# PCDHB3, Protocadherin beta-3 in Homo sapiens [Q9Y5E6]

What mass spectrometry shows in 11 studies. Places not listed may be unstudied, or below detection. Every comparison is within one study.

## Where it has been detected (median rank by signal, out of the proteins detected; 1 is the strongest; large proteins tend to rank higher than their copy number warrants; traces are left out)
  Huh7 cells — rank 4000 of 6900 (2 studies, 3500 to 4500)
  HepG2 cells — rank 4300 of 7200 (1 study)
  Huh7 cells (Homo sapiens with SARS coronavirus) — rank 4200 of 6500 (1 study)
  TT cells — rank 4800 of 8100 (1 study)
  SH-SY5Y cells — rank 5100 of 8400 (2 studies, 4300 to 6000)

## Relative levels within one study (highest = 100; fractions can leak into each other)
  HCC38 cells 100, MCF7 cells 65, MDA-MB-157 cells 62, HCC1143 cells 29, down to HCC1419 cells 19

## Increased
  10 mM FAC vs untreated, in human Huh7 hepatoma cells: 1.9x (n=4)
  10 mM FAC with copper vs untreated, in human Huh7 hepatoma cells: 1.7x (n=4)
  differentiated vs undifferentiated, wild type, in human SH-SY5Y neuroblastoma cells: 1.7x (n=3)

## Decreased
  MERS-CoV infection (24 h) vs mock, in human Huh7 hepatoma cells: 1.5x (n=3)
  Zika virus infection vs mock, in empty-vector control cells, in human Huh7.5 hepatoma cells transduced with lentivirus: quantified only in control mock (n=4)
  dengue virus 2 infection vs mock, in empty-vector control cells, in human Huh7.5 hepatoma cells transduced with lentivirus: quantified only in control mock (n=5)

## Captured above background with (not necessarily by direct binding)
  wild-type envelope pull-down vs control pull-down, in anti-FLAG pull-downs from human Huh7 cells expressing FLAG-tagged dengue virus envelope protein: quantified only in Huh7 WT E (n=3)
  E273T envelope pull-down vs control pull-down, in anti-FLAG pull-downs from human Huh7 cells expressing FLAG-tagged dengue virus envelope protein: quantified only in Huh7 E273T (n=3)